PDCD6IP – Programmed cell death 6 interacting protein, Equus caballus [A0A3Q2HWB5]

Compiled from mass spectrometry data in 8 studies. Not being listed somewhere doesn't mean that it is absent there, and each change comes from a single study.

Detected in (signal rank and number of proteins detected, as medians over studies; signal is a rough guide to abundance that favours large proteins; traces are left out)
- myofibroblasts [#200 of 3200 (1 study)]
- right atrium [#350 of 4800 (1 study)]
- right ventricle [#340 of 4600 (1 study)]
- uterine fluid [#98 of 360 (1 study)]
- left ventricle [#350 of 4500 (1 study)]
- yolk sac fluid [#150 of 660 (1 study)]
- seminal plasma [#190 of 550 (1 study)]
- endometrium [#380 of 2000 (1 study)]
- articular cartilage [#690 of 3000 (1 study)]
- superficial digital flexor tendon [#1100 of 4600 (1 study)]
- left atrium [#1000 of 3500 (2 studies, 350 to 1700)]
- deep digital flexor tendon [#1100 of 3900 (1 study)]
- common digital extensor tendon [#1100 of 3800 (1 study)]